## Cupriavidus metallidurans pckG (Phosphoenolpyruvate carboxykinase)

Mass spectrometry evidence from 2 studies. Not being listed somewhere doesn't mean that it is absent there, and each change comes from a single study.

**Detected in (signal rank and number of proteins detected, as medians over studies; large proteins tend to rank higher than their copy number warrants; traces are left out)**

cultured cells: #220 of 1900 (2 studies, 110 to 330)

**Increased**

copper (5 days) vs untreated [Cupriavidus metallidurans CH34 cells in mineral water]: 2.2× (n=3)
copper ions (2 days) vs untreated [Cupriavidus metallidurans CH34 cells in mineral water]: 3.1× (n=3)
copper ions (3 days) vs untreated [Cupriavidus metallidurans CH34 cells in mineral water]: 5.7× (n=3)
copper ions (4 days) vs untreated [Cupriavidus metallidurans CH34 cells in mineral water]: 5.4× (n=3)